## FTN_1372, Uncharacterized protein in Francisella tularensis

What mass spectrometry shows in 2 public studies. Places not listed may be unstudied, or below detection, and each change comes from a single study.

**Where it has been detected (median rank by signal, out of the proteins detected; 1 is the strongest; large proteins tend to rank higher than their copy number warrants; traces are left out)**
  cultured cells: rank 370 of 1300 (1 study)

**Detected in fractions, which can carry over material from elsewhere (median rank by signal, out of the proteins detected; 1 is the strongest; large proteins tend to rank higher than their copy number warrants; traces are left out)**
  cultured cells, membranes: rank 230 of 1100 (1 study)

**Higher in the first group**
  lpxD1 null mutant vs wild type, both at 18 °C, in membrane-enriched fraction of Francisella tularensis subsp. novicida U112 cultures: 1.7× (n=3)
  lpxD1 null mutant vs wild type, both at 25 °C, in membrane-enriched fraction of Francisella tularensis subsp. novicida U112 cultures: 1.7× (n=3)